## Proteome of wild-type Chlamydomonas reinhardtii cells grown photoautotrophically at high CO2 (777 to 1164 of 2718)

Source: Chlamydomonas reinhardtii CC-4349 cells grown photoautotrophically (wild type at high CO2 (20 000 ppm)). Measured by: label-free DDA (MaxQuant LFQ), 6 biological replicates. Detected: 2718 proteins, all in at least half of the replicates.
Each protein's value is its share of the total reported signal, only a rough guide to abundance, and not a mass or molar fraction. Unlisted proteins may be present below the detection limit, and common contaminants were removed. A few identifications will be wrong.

  glutathione transferase (CHLRE_17g742300v5) | 0.019%
  Glutaredoxin-dependent peroxiredoxin (CHLRE_10g449550v5) | 0.019%
  GBF-interacting protein 1 N-terminal domain-containing protein (CHLRE_09g397549v5) | 0.019%
  Cytochrome c peroxidase, mitochondrial (CHLRE_09g401886v5) | 0.019%
  Uncharacterized protein (CHLRE_11g481500v5) | 0.019%
  Uncharacterized protein (CHLRE_16g682725v5) | 0.019%
  Clathrin heavy chain (CHLRE_02g101400v5) | 0.019%
  V-type proton ATPase subunit C (CHLRE_06g250250v5) | 0.019%
  PsbP C-terminal domain-containing protein (CHLRE_08g362900v5) | 0.019%
  Uncharacterized protein (CHLRE_13g573400v5) | 0.018%
  PPM-type phosphatase domain-containing protein (CHLRE_08g365632v5) | 0.018%
  methionine--tRNA ligase (CHLRE_12g487100v5) | 0.018%
  Cre07.g328900_4532.1.p | 0.018%
  Uncharacterized protein (CHLRE_04g213250v5) | 0.018%
  Coatomer subunit alpha (CHLRE_13g565850v5) | 0.018%
  Uncharacterized protein (CHLRE_01g000900v5) | 0.018%
  Uncharacterized protein (CHLRE_09g390763v5) | 0.018%
  tRNA-binding domain-containing protein (CHLRE_03g145967v5) | 0.018%
  phosphoribosylformylglycinamidine synthase (CHLRE_08g364800v5) | 0.018%
  DEK-C domain-containing protein (CHLRE_12g513150v5) | 0.018%
  cyclin-dependent kinase (CHLRE_10g465900v5) | 0.018%
  Flagellar associated protein (CHLRE_12g486550v5) | 0.018%
  ornithine carbamoyltransferase (CHLRE_12g489700v5) | 0.018%
  Uncharacterized protein (CHLRE_06g303700v5) | 0.018%
  Uncharacterized protein (CHLRE_02g097650v5) | 0.018%
  Leucine--tRNA ligase (CHLRE_06g293582v5) | 0.018%
  Eukaryotic translation initiation factor 3 subunit E (CHLRE_12g498100v5) | 0.018%
  Uncharacterized protein (CHLRE_16g688050v5) | 0.018%
  Uncharacterized protein (CHLRE_09g410250v5) | 0.018%
  Histidinol dehydrogenase, chloroplastic (CHLRE_02g077350v5) | 0.018%
  Pherophorin domain-containing protein (CHLRE_06g258800v5) | 0.018%
  RRM domain-containing protein (CHLRE_03g177200v5) | 0.018%
  CR084 protein (CHLRE_10g458550v5) | 0.018%, detected in 5 of 6
  Uncharacterized protein (CHLRE_03g206750v5) | 0.018%, detected in 5 of 6
  anthranilate synthase (CHLRE_06g306601v5) | 0.018%
  STI1 domain-containing protein (CHLRE_03g189950v5) | 0.018%
  Protein translocase subunit SecA (CHLRE_12g517900v5) | 0.018%
  Uncharacterized protein (CHLRE_09g416800v5) | 0.017%
  Protein arginine N-methyltransferase domain-containing protein (CHLRE_12g558100v5) | 0.017%
  NADH:ubiquinone oxidoreductase 24 kD subunit (CHLRE_10g450400v5) | 0.017%
  PsbP C-terminal domain-containing protein (CHLRE_07g328200v5) | 0.017%
  Uncharacterized protein (CHLRE_01g051500v5) | 0.017%
  Phosphoribosylformylglycinamidine cyclo-ligase (CHLRE_07g318750v5) | 0.017%
  TROVE domain-containing protein (CHLRE_17g726850v5) | 0.017%
  Cytochrome P450 (CHLRE_08g373100v5) | 0.017%
  Phosphoglycerate mutase (CHLRE_06g293150v5) | 0.017%
  Iron-sulfur cluster assembly protein (CHLRE_15g643600v5) | 0.017%
  Uncharacterized protein (CHLRE_12g546300v5) | 0.017%, detected in 4 of 6
  50S ribosomal protein L31 (CHLRE_08g365400v5) | 0.017%
  phosphoribosylamine--glycine ligase (CHLRE_18g749497v5) | 0.017%
  threonine--tRNA ligase (CHLRE_10g421600v5) | 0.017%
  valine--tRNA ligase (CHLRE_07g350500v5) | 0.017%
  Uncharacterized protein (CHLRE_17g722750v5) | 0.017%
  Uncharacterized protein (CHLRE_09g405050v5) | 0.017%
  Uncharacterized protein (CHLRE_17g721300v5) | 0.017%, detected in 5 of 6
  DNA/RNA-binding protein Alba-like domain-containing protein (CHLRE_09g409500v5) | 0.017%
  Uncharacterized protein (CHLRE_19g750147v5) | 0.017%
  Mitochondrial carrier protein (CHLRE_02g094250v5) | 0.017%
  Uncharacterized protein (CHLRE_16g673729v5) | 0.017%, detected in 5 of 6
  Uncharacterized protein (CHLRE_09g400050v5) | 0.017%
  Phosphoglycolate phosphatase (CHLRE_03g168700v5) | 0.017%
  Serine/threonine-protein phosphatase (CHLRE_06g292550v5) | 0.017%
  CreMt.g802339_4532.1.p | 0.017%
  ATP-dependent Clp protease proteolytic subunit (CHLRE_07g331500v5) | 0.017%
  Uncharacterized protein (CHLRE_02g144850v5) | 0.017%
  monodehydroascorbate reductase (NADH) (CHLRE_17g712100v5) | 0.017%
  HNH nuclease domain-containing protein (CHLRE_09g403900v5) | 0.017%
  ATP-dependent Clp protease proteolytic subunit (CHLRE_06g299650v5) | 0.017%
  Cilia- and flagella-associated protein 20 (CFAP20) | 0.017%
  Glycylpeptide N-tetradecanoyltransferase (CHLRE_06g251100v5) | 0.017%
  Malate dehydrogenase (CHLRE_10g423250v5) | 0.017%
  Uncharacterized protein (CHLRE_01g014000v5) | 0.017%
  Uncharacterized protein (CHLRE_02g078507v5) | 0.017%
  AAA+ ATPase domain-containing protein (CHLRE_07g329700v5) | 0.017%
  Regulator of chromosome condensation (CHLRE_17g742200v5) | 0.017%
  Cre16.g673850_4532.1.p | 0.017%
  Cre03.g188250_4532.1.p | 0.017%
  Uncharacterized protein (CHLRE_06g261800v5) | 0.017%
  Coatomer subunit zeta (CHLRE_08g371450v5) | 0.017%
  Translocon-associated protein subunit alpha (CHLRE_17g741000v5) | 0.017%, detected in 5 of 6
  Cre03.g156600_4532.1.p | 0.017%
  C2 domain-containing protein (CHLRE_12g498950v5) | 0.017%
  diaminopimelate decarboxylase (CHLRE_01g050100v5) | 0.017%
  DUF2470 domain-containing protein (CHLRE_02g098250v5) | 0.017%
  CCR4-NOT transcription complex subunit 1 (CHLRE_14g632950v5) | 0.017%
  V-type proton ATPase subunit G (CHLRE_11g468550v5) | 0.016%
  SKP1-like protein (CHLRE_12g501200v5) | 0.016%
  Uncharacterized protein (CHLRE_02g111450v5) | 0.016%
  RRM domain-containing protein (CHLRE_04g219950v5) | 0.016%
  ATP-dependent Clp protease proteolytic subunit (CHLRE_14g619100v5) | 0.016%
  beta-ketoacyl-[acyl-carrier-protein] synthase III (CHLRE_04g216950v5) | 0.016%
  Plasma membrane ATPase (CHLRE_03g164600v5) | 0.016%
  phenylalanine--tRNA ligase (CHLRE_02g079600v5) | 0.016%
  Bacterial surface antigen (D15) domain-containing protein (CHLRE_03g175200v5) | 0.016%
  Uncharacterized protein (CHLRE_04g226850v5) | 0.016%
  V-type proton ATPase subunit (CHLRE_03g176250v5) | 0.016%
  SMP-LTD domain-containing protein (CHLRE_01g044600v5) | 0.016%
  glutamine--tRNA ligase (CHLRE_14g614900v5) | 0.016%
  Acetyl-coenzyme A synthetase (CHLRE_01g071662v5) | 0.016%
  Thiamine pyrimidine synthase (CHLRE_07g332450v5) | 0.016%
  Cre16.g801920_4532.1.p | 0.016%
  Uncharacterized protein (CHLRE_12g550400v5) | 0.016%
  Aldehyde dehydrogenase domain-containing protein (CHLRE_12g500150v5) | 0.016%
  Aminotransferase class V domain-containing protein (CHLRE_01g005150v5) | 0.016%
  Adenylyl-sulfate kinase (CHLRE_16g677500v5) | 0.016%, detected in 5 of 6
  Uncharacterized protein (CHLRE_02g108450v5) | 0.016%, detected in 5 of 6
  Cre12.g507650_4532.1.p | 0.016%
  Cre13.g585150_4532.1.p | 0.016%
  Proteasome subunit beta (CHLRE_26g756797v5) | 0.016%
  Uncharacterized protein (CHLRE_17g708750v5) | 0.016%
  Peptidase M3A/M3B catalytic domain-containing protein (CHLRE_01g023350v5) | 0.016%
  Pyruvate dehydrogenase E1 component subunit alpha (CHLRE_07g337650v5) | 0.016%
  HTH La-type RNA-binding domain-containing protein (CHLRE_10g441200v5) | 0.016%
  2-C-methyl-D-erythritol 2,4-cyclodiphosphate synthase (CHLRE_12g503550v5) | 0.016%
  Survival protein SurE-like phosphatase/nucleotidase domain-containing protein (CHLRE_10g436500v5) | 0.015%
  Uncharacterized protein (CHLRE_12g494800v5) | 0.015%
  Uncharacterized protein (CHLRE_06g249750v5) | 0.015%
  Uncharacterized protein (CHLRE_03g182450v5) | 0.015%
  Uncharacterized protein (CHLRE_16g655150v5) | 0.015%
  Uncharacterized protein (CHLRE_13g579550v5) | 0.015%
  Uncharacterized protein (CHLRE_12g516450v5) | 0.015%, detected in 5 of 6
  Uncharacterized protein (CHLRE_12g549852v5) | 0.015%
  Cre01.g049950_4532.1.p | 0.015%
  NTF2 domain-containing protein (CHLRE_02g092400v5) | 0.015%
  NADH dehydrogenase [ubiquinone] iron-sulfur protein 4, mitochondrial (CHLRE_03g146247v5) | 0.015%
  Glyceraldehyde-3-phosphate dehydrogenase (CHLRE_12g485150v5) | 0.015%
  protein-serine/threonine phosphatase (CHLRE_09g410600v5) | 0.015%
  26S proteasome regulatory subunit RPN7 (CHLRE_13g581450v5) | 0.015%
  Cre02.g080650_4532.3.p | 0.015%
  Cre01.g800000_4532.1.p | 0.015%
  Coenzyme Q-binding protein COQ10 START domain-containing protein (CHLRE_09g400627v5) | 0.015%
  Uncharacterized protein (CHLRE_03g164700v5) | 0.015%
  Cre03.g176833_4532.1.p | 0.015%
  Cre13.g590500_4532.5.p | 0.015%
  NADH:ubiquinone oxidoreductase subunit 10 (CHLRE_12g492300v5) | 0.015%
  RuvB-like helicase (CHLRE_10g442700v5) | 0.015%
  Uncharacterized protein (CHLRE_16g687300v5) | 0.015%
  Uncharacterized protein (CHLRE_16g669650v5) | 0.015%
  26S proteasome non-ATPase regulatory subunit 4 homolog (CHLRE_16g663500v5) | 0.015%
  Sm protein B (CHLRE_14g611150v5) | 0.015%
  RRM domain-containing protein (CHLRE_13g566700v5) | 0.015%
  ATP citrate synthase (CHLRE_02g088600v5) | 0.015%
  Uncharacterized protein (CHLRE_12g507150v5) | 0.015%
  Uncharacterized protein (CHLRE_02g092350v5) | 0.015%
  RuvB-like helicase (CHLRE_09g414050v5) | 0.015%
  Peptidyl-prolyl cis-trans isomerase (CHLRE_12g544150v5) | 0.015%
  AAA+ ATPase domain-containing protein (CHLRE_04g216600v5) | 0.015%
  Uncharacterized protein (CHLRE_06g275650v5) | 0.015%
  Uncharacterized protein (CHLRE_05g244050v5) | 0.014%, detected in 5 of 6
  indole-3-glycerol-phosphate synthase (CHLRE_13g602350v5) | 0.014%
  Uncharacterized protein (CHLRE_07g344900v5) | 0.014%
  Dolichyl-diphosphooligosaccharide--protein glycosyltransferase subunit 1 (CHLRE_12g523300v5) | 0.014%
  Uncharacterized protein (CHLRE_11g469150v5) | 0.014%
  Alanine--tRNA ligase (CHLRE_08g368900v5) | 0.014%
  Single-stranded DNA binding protein Ssb-like OB fold domain-containing protein (CHLRE_03g208000v5) | 0.014%, detected in 4 of 6
  Cre15.g801721_4532.1.p | 0.014%, detected in 4 of 6
  AIG1-type G domain-containing protein (CHLRE_17g734300v5) | 0.014%
  Beta-adaptin appendage C-terminal subdomain domain-containing protein (CHLRE_11g478156v5) | 0.014%
  Uncharacterized protein (CHLRE_12g532100v5) | 0.014%
  MPN domain-containing protein (CHLRE_01g011500v5) | 0.014%
  GHMP kinase N-terminal domain-containing protein (CHLRE_02g145050v5) | 0.014%
  Uncharacterized protein (CHLRE_07g347150v5) | 0.014%
  Serine/threonine-protein phosphatase (CHLRE_01g050850v5) | 0.014%
  Inositol-1-monophosphatase (CHLRE_02g085900v5) | 0.014%
  dihydropyrimidine dehydrogenase (NADP(+)) (CHLRE_13g578750v5) | 0.014%
  Uncharacterized protein (CHLRE_06g255100v5) | 0.014%
  Uncharacterized protein (CHLRE_02g118850v5) | 0.014%
  Cre07.g342150_4532.3.p | 0.014%
  Uncharacterized protein (CHLRE_16g673100v5) | 0.014%, detected in 4 of 6
  plant cystathionine gamma-synthase (CHLRE_03g144627v5) | 0.014%
  Uncharacterized protein (CHLRE_05g242400v5) | 0.014%
  Proteasome subunit alpha type-3 (CHLRE_14g619550v5) | 0.014%
  Glutathione peroxidase-like peroxiredoxin GPX5 (GPX5) | 0.014%
  CreCp.g802320_4532.1.p | 0.014%
  Glucosidase 2 subunit beta (CHLRE_17g725350v5) | 0.014%
  Profilin (CHLRE_10g427250v5) | 0.014%, detected in 4 of 6
  Uncharacterized protein (CHLRE_13g603850v5) | 0.014%
  Cre09.g801069_4532.1.p | 0.014%
  CTP synthase (CHLRE_09g406050v5) | 0.014%
  Prefoldin subunit 3 (CHLRE_06g261650v5) | 0.014%
  Uncharacterized protein (CHLRE_10g434200v5) | 0.014%
  Phosphomannomutase (CHLRE_14g626900v5) | 0.014%
  Elongation factor Tu, chloroplastic (CHLRE_17g737250v5) | 0.014%
  Uncharacterized protein (CHLRE_03g207700v5) | 0.014%
  thioredoxin-dependent peroxiredoxin (CHLRE_17g743897v5) | 0.014%
  Aminoacyl-transfer RNA synthetases class-II family profile domain-containing protein (CHLRE_02g142352v5) | 0.014%
  catechol O-methyltransferase (CHLRE_01g040300v5) | 0.014%, detected in 4 of 6
  Uncharacterized protein (CHLRE_06g308850v5) | 0.014%
  NADH:ubiquinone reductase (non-electrogenic) (CHLRE_05g232200v5) | 0.014%
  Uncharacterized protein (CHLRE_16g683750v5) | 0.014%, detected in 5 of 6
  Pherophorin-C3 protein (CHLRE_06g278162v5) | 0.014%
  3'(2'),5'-bisphosphate nucleotidase 1 (CHLRE_08g376100v5) | 0.014%
  phenylalanine--tRNA ligase (CHLRE_09g389430v5) | 0.013%
  peptidylprolyl isomerase (CHLRE_12g534700v5) | 0.013%
  CreCp.g802302_4532.1.p | 0.013%
  Cre01.g052250_4532.1.p | 0.013%
  RNA-editing substrate-binding complex 6 protein domain-containing protein (CHLRE_09g386200v5) | 0.013%
  Uncharacterized protein (CHLRE_14g623000v5) | 0.013%
  peptidylprolyl isomerase (CHLRE_01g001750v5) | 0.013%
  Uncharacterized protein (CHLRE_03g145647v5) | 0.013%
  Vesicle-fusing ATPase (CHLRE_10g461250v5) | 0.013%
  Uncharacterized protein (CHLRE_16g657350v5) | 0.013%
  RNA helicase (CHLRE_06g306850v5) | 0.013%
  Stage V sporulation protein S (CHLRE_06g258850v5) | 0.013%
  RCK N-terminal domain-containing protein (CHLRE_04g220200v5) | 0.013%
  Proteasome subunit alpha type (CHLRE_10g418100v5) | 0.013%
  P-type Ca(2+) transporter (CHLRE_05g242350v5) | 0.013%
  3-ketoacyl-CoA synthase (CHLRE_17g722150v5) | 0.013%
  Aldehyde dehydrogenase domain-containing protein (CHLRE_12g501050v5) | 0.013%
  Isocitrate lyase (CHLRE_03g149250v5) | 0.013%
  Glutaredoxin-dependent peroxiredoxin (CHLRE_01g014350v5) | 0.013%, detected in 5 of 6
  peptidylprolyl isomerase (CHLRE_01g012150v5) | 0.013%
  H/ACA ribonucleoprotein complex subunit 2 (CHLRE_16g690500v5) | 0.013%
  AAA+ ATPase domain-containing protein (CHLRE_10g439150v5) | 0.013%
  SAP domain-containing protein (CHLRE_09g394065v5) | 0.013%
  tRNA-binding domain-containing protein (CHLRE_07g326950v5) | 0.013%
  Uncharacterized protein (CHLRE_06g280650v5) | 0.013%
  Carboxypeptidase (CHLRE_06g279400v5) | 0.013%
  cysteine-S-conjugate beta-lyase (CHLRE_16g669550v5) | 0.013%
  Probable M18 family aminopeptidase 2 (CHLRE_10g435300v5) | 0.013%
  hexokinase (CHLRE_02g117500v5) | 0.013%
  peptidylprolyl isomerase (CHLRE_11g478700v5) | 0.013%, detected in 5 of 6
  fructose-bisphosphate aldolase (CHLRE_02g093450v5) | 0.013%
  cGMP-dependent protein kinase (CHLRE_12g493250v5) | 0.013%
  PDZ domain-containing protein (CHLRE_12g498500v5) | 0.013%
  NmrA-like domain-containing protein (CHLRE_02g142146v5) | 0.013%
  Ferredoxin-thioredoxin reductase catalytic chain, chloroplastic (CHLRE_03g193950v5) | 0.013%, detected in 5 of 6
  1-acyl-sn-glycerol-3-phosphate acyltransferase CHLREDRAFT_174358 (CHLREDRAFT_174358) | 0.013%
  Acyl carrier protein (CHLRE_16g673109v5) | 0.013%, detected in 4 of 6
  Uncharacterized protein (CHLRE_06g278125v5) | 0.013%
  valine--tRNA ligase (CHLRE_12g537100v5) | 0.013%
  Uncharacterized protein (CHLRE_12g536800v5) | 0.013%
  Uncharacterized protein (CHLRE_06g252850v5) | 0.013%, detected in 5 of 6
  Flavodoxin-like domain-containing protein (CHLRE_16g691800v5) | 0.013%
  Dynein regulatory complex subunit 7 (CHLRE_14g612700v5) | 0.013%, detected in 5 of 6
  Uncharacterized protein (CHLRE_02g099150v5) | 0.013%
  polyribonucleotide nucleotidyltransferase (CHLRE_04g214501v5) | 0.013%
  Uncharacterized protein (CHLRE_06g298100v5) | 0.013%
  Inosine-5'-monophosphate dehydrogenase (CHLRE_14g614300v5) | 0.013%
  CYP97A5 (CHLRE_02g142266v5) | 0.013%
  Cre06.g800656_4532.7.p | 0.013%
  CREG-like beta-barrel domain-containing protein (CHLRE_12g520200v5) | 0.013%
  Uncharacterized protein (CHLRE_03g183100v5) | 0.013%, detected in 4 of 6
  NADH:ubiquinone oxidoreductase B14 subunit (CHLRE_12g555250v5) | 0.013%
  Dynamin N-terminal domain-containing protein (CHLRE_12g557250v5) | 0.013%
  Uncharacterized protein (CHLRE_02g095146v5) | 0.013%
  YdbS-like PH domain-containing protein (CHLRE_08g358540v5) | 0.013%
  Uncharacterized protein (CHLRE_16g682800v5) | 0.013%
  RNA helicase (CHLRE_03g182950v5) | 0.013%
  Uncharacterized protein (CHLRE_07g339700v5) | 0.013%
  Guanine nucleotide-binding protein subunit beta-like protein (CHLRE_12g495650v5) | 0.013%
  UTP--glucose-1-phosphate uridylyltransferase (CHLRE_04g229700v5) | 0.013%
  Uncharacterized protein (CHLRE_10g421200v5) | 0.013%
  Cre06.g278163_4532.3.p | 0.013%
  Uncharacterized protein (CHLRE_16g696000v5) | 0.012%
  Small nuclear ribonucleoprotein Sm D3 (CHLRE_10g455300v5) | 0.012%, detected in 4 of 6
  Aminotransferase class I/classII large domain-containing protein (CHLRE_02g147302v5) | 0.012%
  Uncharacterized protein (CHLRE_13g602450v5) | 0.012%
  Cre07.g330200_4532.1.p | 0.012%
  Succinate dehydrogenase [ubiquinone] iron-sulfur subunit, mitochondrial (CHLRE_06g264200v5) | 0.012%
  Cre13.g801579_4532.1.p | 0.012%, detected in 4 of 6
  NADH:ubiquinone oxidoreductase B8 subunit (CHLRE_16g679500v5) | 0.012%
  Uncharacterized protein (CHLRE_09g393350v5) | 0.012%
  Cre08.g800885_4532.1.p | 0.012%
  shikimate kinase (CHLRE_10g436350v5) | 0.012%
  FAD-binding FR-type domain-containing protein (CHLRE_09g401515v5) | 0.012%
  Uncharacterized protein (CHLRE_12g513950v5) | 0.012%
  Pherophorin domain-containing protein (CHLRE_11g468359v5) | 0.012%
  Rhodanese domain-containing protein (CHLRE_05g247450v5) | 0.012%
  Complex III subunit 9 (CHLRE_11g468950v5) | 0.012%
  Uroporphyrinogen decarboxylase (CHLRE_02g073700v5) | 0.012%
  Peroxisomal biogenesis factor 11 (CHLRE_06g263300v5) | 0.012%
  Cre06.g800703_4532.1.p | 0.012%
  riboflavin kinase (CHLRE_01g025250v5) | 0.012%
  Uncharacterized protein (CHLRE_06g278225v5) | 0.012%
  Elongation factor Tu (CHLRE_06g259150v5) | 0.012%
  Uncharacterized protein (CHLRE_07g321400v5) | 0.012%
  Uncharacterized protein (CHLRE_12g558600v5) | 0.012%
  Chromatin-remodelling complex ATPase ISWI2 (CHLRE_12g508150v5) | 0.012%
  Uncharacterized protein (CHLRE_04g213050v5) | 0.012%, detected in 5 of 6
  aspartate carbamoyltransferase (CHLRE_02g079700v5) | 0.012%
  C3H1-type domain-containing protein (CHLRE_01g014050v5) | 0.012%
  Phosphoenolpyruvate carboxylase 1 (Ppc1) | 0.012%
  non-specific serine/threonine protein kinase (CHLRE_12g549750v5) | 0.012%
  Mitochondrial ubiquinol-cytochrome c oxidoreductase subunit 8 (CHLRE_03g156950v5) | 0.012%, detected in 5 of 6
  ABC transporter domain-containing protein (CHLRE_01g034950v5) | 0.012%
  GDT1 family protein (CHLRE_02g084350v5) | 0.012%, detected in 5 of 6
  C2 domain-containing protein (CHLRE_12g559450v5) | 0.012%
  Mce/MlaD domain-containing protein (CHLRE_16g694400v5) | 0.012%
  AAA+ ATPase domain-containing protein (CHLRE_03g144967v5) | 0.012%
  prolycopene isomerase (CHLRE_16g651923v5) | 0.012%
  Peptidase M20 dimerisation domain-containing protein (CHLRE_12g508500v5) | 0.012%
  Uncharacterized protein (CHLRE_01g004450v5) | 0.012%
  isoleucine--tRNA ligase (CHLRE_16g651750v5) | 0.012%
  Proteasome subunit beta (CHLRE_10g424400v5) | 0.012%
  Uncharacterized protein (CHLRE_12g536550v5) | 0.012%, detected in 5 of 6
  Cre01.g066552_4532.1.p | 0.012%
  YchJ-like middle NTF2-like domain-containing protein (CHLRE_16g683081v5) | 0.012%
  Uncharacterized protein (CHLRE_02g142800v5) | 0.012%
  NADH:ubiquinone oxidoreductase 30kDa subunit domain-containing protein (CHLRE_07g327400v5) | 0.012%, detected in 5 of 6
  Uncharacterized protein (CHLRE_03g199759v5) | 0.012%
  Pherophorin domain-containing protein (CHLRE_02g077550v5) | 0.012%
  GTP-binding protein YPTC5 (YPTC5) | 0.011%
  Bifunctional lysine-specific demethylase and histidyl-hydroxylase (CHLRE_07g356600v5) | 0.011%
  uracil phosphoribosyltransferase (CHLRE_11g467778v5) | 0.011%
  Lipid desaturase domain-containing protein (CHLRE_16g673001v5) | 0.011%
  Uncharacterized protein (CHLRE_06g251400v5) | 0.011%
  glutaredoxin-dependent peroxiredoxin (CHLRE_02g080900v5) | 0.011%
  Uncharacterized protein (CHLRE_02g105650v5) | 0.011%
  Coatomer subunit epsilon (CHLRE_13g592450v5) | 0.011%
  Uncharacterized protein (CHLRE_16g674300v5) | 0.011%
  Mitogen-activated protein kinase (CHLRE_12g508900v5) | 0.011%
  Small ubiquitin-related modifier (CHLRE_16g675637v5) | 0.011%
  RRM domain-containing protein (CHLRE_12g544050v5) | 0.011%, detected in 5 of 6
  Cre06.g800642_4532.1.p | 0.011%
  Aldehyde dehydrogenase domain-containing protein (CHLRE_13g605650v5) | 0.011%
  Probable bifunctional methylthioribulose-1-phosphate dehydratase/enolase-phosphatase E1 (CHLRE_01g016528v5) | 0.011%
  MEKHLA domain-containing protein (CHLRE_03g186000v5) | 0.011%
  3-dehydroquinate synthase, chloroplastic (CHLRE_08g368950v5) | 0.011%
  Soluble inorganic pyrophosphatase 2 (ppa2) | 0.011%
  RRM domain-containing protein (CHLRE_03g164950v5) | 0.011%
  NAD-dependent epimerase/dehydratase domain-containing protein (CHLRE_01g019250v5) | 0.011%
  Nucleotide-diphospho-sugar transferase domain-containing protein (CHLRE_06g288500v5) | 0.011%
  UDP-3-O-acyl-N-acetylglucosamine deacetylase (CHLRE_16g653350v5) | 0.011%
  Uncharacterized protein (CHLRE_02g106850v5) | 0.011%
  signal-recognition-particle GTPase (CHLRE_11g479750v5) | 0.011%
  RIB72 protein (CHLRE_02g091700v5) | 0.011%
  Nucleoside diphosphate kinase (CHLRE_12g558700v5) | 0.011%
  starch synthase (CHLRE_06g282000v5) | 0.011%
  Cysteine synthase (CHLRE_03g172850v5) | 0.011%
  carotenoid 9,10-dioxygenase (CHLRE_03g149650v5) | 0.011%, detected in 4 of 6
  Reticulon-like protein (CHLRE_16g689087v5) | 0.011%
  Glucosidase II subunit alpha (CHLRE_03g190500v5) | 0.011%
  Cre07.g324200_4532.1.p | 0.011%
  proline--tRNA ligase (CHLRE_09g406200v5) | 0.011%
  Uncharacterized protein (CHLRE_07g332300v5) | 0.011%
  Cre10.g430150_4532.1.p | 0.011%
  peptidylprolyl isomerase (CHLRE_07g315700v5) | 0.011%
  Cre17.g734612_4532.1.p | 0.011%
  RRM domain-containing protein (CHLRE_02g101950v5) | 0.011%
  Cilia- and flagella-associated protein 52 (CHLRE_12g489750v5) | 0.011%
  phosphoribosylaminoimidazole carboxylase (CHLRE_12g503300v5) | 0.011%
  Mitochondrial carrier protein (CHLRE_06g295400v5) | 0.011%
  Uncharacterized protein (CHLRE_09g392692v5) | 0.011%
  ArsA/GET3 Anion-transporting ATPase-like domain-containing protein (CHLRE_24g755097v5) | 0.011%
  ATP-dependent Clp protease proteolytic subunit (CHLRE_03g204350v5) | 0.011%, detected in 5 of 6
  Band 7 domain-containing protein (CHLRE_19g750847v5) | 0.011%
  NAD(P)-binding domain-containing protein (CHLRE_11g467755v5) | 0.011%
  Uncharacterized protein (CHLRE_12g492350v5) | 0.011%
  Mitochondrial NADH:ubiquinone oxidoreductase 18 kDa subunit (CHLRE_13g568800v5) | 0.011%, detected in 4 of 6
  N-acetyltransferase domain-containing protein (CHLRE_13g586450v5) | 0.011%
  Cre17.g802019_4532.1.p | 0.011%, detected in 5 of 6
  adenine phosphoribosyltransferase (CHLRE_17g704850v5) | 0.011%
  SPX domain-containing protein (CHLRE_09g402775v5) | 0.011%
  Cre07.g357200_4532.1.p | 0.011%
  26S proteasome regulatory subunit 6B homolog (CHLRE_09g402450v5) | 0.011%
  Uncharacterized protein (CHLRE_06g300550v5) | 0.011%
  SUI1 domain-containing protein (CHLRE_07g353550v5) | 0.011%
  Tyrosine-protein kinase ephrin type A/B receptor-like domain-containing protein (CHLRE_16g650600v5) | 0.011%
  Gliding motility related CaM kinase (CHLRE_16g665364v5) | 0.011%
  Suppressor of forked domain-containing protein (CHLRE_16g670300v5) | 0.011%
  leucine--tRNA ligase (CHLRE_13g578451v5) | 0.011%
  Ribophorin II (CHLRE_08g368450v5) | 0.011%
  Uncharacterized protein (CHLRE_12g554850v5) | 0.011%
  Eukaryotic translation initiation factor 2A (CHLRE_08g375900v5) | 0.011%
  Uncharacterized protein (CHLRE_06g261750v5) | 0.011%
  Glutamate dehydrogenase (CHLRE_05g232150v5) | 0.01%
  Mitochondrial substrate carrier protein (CHLRE_15g641200v5) | 0.01%
  60S ribosomal export protein NMD3 (CHLRE_15g640250v5) | 0.01%
  Mitochondrial NADH:ubiquinone oxidoreductase 16 kDa subunit (CHLRE_08g378050v5) | 0.01%
  Uncharacterized protein (CHLRE_02g141100v5) | 0.01%
  Proteasome subunit alpha type (CHLRE_08g373250v5) | 0.01%
  RNA helicase (CHLRE_17g727700v5) | 0.01%
  4a-hydroxytetrahydrobiopterin dehydratase (CHLRE_01g049000v5) | 0.01%
  RRM domain-containing protein (CHLRE_12g560300v5) | 0.01%
  Uncharacterized protein (CHLRE_08g379200v5) | 0.01%
  glycine--tRNA ligase (CHLRE_10g433000v5) | 0.01%
  V-type proton ATPase subunit a (CHLRE_04g220350v5) | 0.01%
  NAD(P)-binding domain-containing protein (CHLRE_13g608000v5) | 0.01%
  Uncharacterized protein (CHLRE_07g341550v5) | 0.01%
  Uncharacterized protein (CHLRE_09g408851v5) | 0.01%
  Proteasome endopeptidase complex (CHLRE_06g304300v5) | 0.01%
  Uncharacterized protein (CHLRE_10g443350v5) | 0.01%, detected in 5 of 6
  Protein kinase domain-containing protein (CHLRE_10g457700v5) | 0.01%
  Kelch repeat protein (CHLRE_03g192350v5) | 0.01%
  Cre08.g364650_4532.1.p | 0.01%
  Rab-GAP TBC domain-containing protein (CHLRE_17g737050v5) | 0.01%
  glucose-6-phosphate 1-epimerase (CHLRE_16g677450v5) | 0.01%, detected in 3 of 6